Title: ZMO0621 – Negative regulator of flagellin synthesis in Zymomonas mobilis

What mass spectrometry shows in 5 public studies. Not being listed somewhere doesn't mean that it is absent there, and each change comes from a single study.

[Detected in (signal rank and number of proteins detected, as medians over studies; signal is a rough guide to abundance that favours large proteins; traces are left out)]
  cultured cells — no. 920 of 1500 (5 studies, 790 to 1100)

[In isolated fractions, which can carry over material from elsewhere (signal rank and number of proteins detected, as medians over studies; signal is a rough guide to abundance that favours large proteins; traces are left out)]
  cultured cells, culture medium — no. 270 of 1200 (1 study)

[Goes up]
  cellobiose-adapted growth vs glucose growth, in extracellular fraction (culture supernatant) of Zymomonas mobilis ZM4 expressing Caulobacter crescentus glycosyl hydrolase GH3: 2.9x (n=3)
  sucrose-adapted growth vs glucose growth, in extracellular fraction (culture supernatant) of Zymomonas mobilis ZM4 expressing Caulobacter crescentus glycosyl hydrolase GH3: 2.2x (n=3)

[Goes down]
  100% hydrolysate vs minimal medium, in Zymomonas mobilis ZM4 cultures grown anaerobically: 1.6x (n=3)